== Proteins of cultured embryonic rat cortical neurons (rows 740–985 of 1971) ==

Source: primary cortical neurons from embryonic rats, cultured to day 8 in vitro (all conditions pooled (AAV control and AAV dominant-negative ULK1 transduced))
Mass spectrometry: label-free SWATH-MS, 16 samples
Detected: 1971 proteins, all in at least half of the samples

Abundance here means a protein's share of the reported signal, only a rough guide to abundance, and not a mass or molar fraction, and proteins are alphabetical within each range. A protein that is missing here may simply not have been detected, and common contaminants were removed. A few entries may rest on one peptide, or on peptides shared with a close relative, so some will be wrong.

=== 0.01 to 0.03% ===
AABR07007121.1
AABR07028748.1
Aarsd1
Abat
Adsl
Ahcyl2
Ak3
Aldh18a1
Aldh7a1
Ampd2
Anp32e
Ap3b2
Arf4
Arhgef7
Arl8b
Armc10
Armc6
Asrgl1
Atp1b2
Atp5d
Atp6v1d
Atp6v1g1
Atp6v1h
Atxn2l
Bag6
Bax
Bzw2
Cadm3
Calb2
Camk2a
Camk2g
Capn2
Capza1
Carm1
Casc4
Cask
Cd81
Cdh13
Cend1
Cfdp1
Cfl2
Chchd3
Chl1
Chmp4b
Cisd1
Clasp1
Clpp
Cndp2
Cnpy2
Copg1
Cops4
Coro1b
Cpe
Cpne4
Cpsf6
Crip2
Crk
Csnk2a1
Ctnnd1
Ctps1
Ctsb
Cuta
Cyp51a1
Dctn4
Ddah1
Ddt
Ddx42
Dlgap4
Dnaja1
Dpp3
Drg1
Dync1i2
Eef1a2
Eftud2
Eif3l
Eif5
Eps15l1
Erp44
Etf1
Etfb
Farsb
Fbl
Fh
Fis1
Frmd4a
Fsd1
Fxyd6
Gba
Gda
Gdap1l1
Glg1
Gnai1
Gnb4
Gns
Gpd2
Gpsm1
Gstm1
Hadha
Hdac2
Hgs
Hnrnpl
Hnrnpll
Hnrnpm
Hpcal1
Hsd17b12
Huwe1
Iah1
Idh2
Idh3B
Igsf3
Ilf3
Ipo5
Ivd
Khdrbs3
Kif3a
Kif3b
Lancl1
Lars
Lgalsl
Lingo1
LOC100360750
LOC100363782
LOC100911576
Lrba
Lrrc47
Lsamp
Ly6h
Maoa
Map4
Mapk3
Mapre2
Mars
Mat2a
Mt-atp8
Mt-nd5
Mtch1
Myh11
Napg
Ncl
Ncs1
Ndufs4
Ndufs5
Nfasc
Nomo1
Nucb2
Nudt10
Opa1
Pafah1b2
Paics
Pak3
Pcyox1l
Pcyt2
Pfas
Pfdn1
Pin1
Pitpna
Pkm
Plaa
Plxna1
Por
Ppme1
Ppp1cb
Ppp2r5b
Ppp3ca
Ppp5c
Prpf19
Prpsap2
Prune1
Psmd6
Psmd9
Ptpn11
Ptrh2
Pycr3
Rab18
Rab31
Rab35
Rab3a
Rab6b
Rdx
Reep1
RGD1304704
Rheb
Rnpep
Rpl13a
Rpl21
Rpl30
Rpl4
Rplp0
Rplp1
Sae1
Sarm1
Scamp1
Scarb2
Sec11a
Sec13
Sec31a
Sf1
Sf3a1
Shmt2
Slc8a1
Smap1
Smap2
Snap25
Snrpd1
Snrpd2
Srcin1
Srrt
Ssb
Ssbp3
Strap
Stt3a
Stx1a
Sv2a
Syn2
Syncrip
Syngr1
Syngr3
Tecr
Tfg
Timm8a1
Timm8b
Timm9
Tiprl
Tmem167a
Tmx2
Tmx4
Tomm40
Tomm70
Tp53i11
Trappc3
Trim46
Trove2
Tsg101
Tst
Uba2
Ubap2l
Ubqln2
Ufm1
Ugp2
Vapb
Vars1
Vps45
Vsnl1
Vta1
Xpo1
Ybx1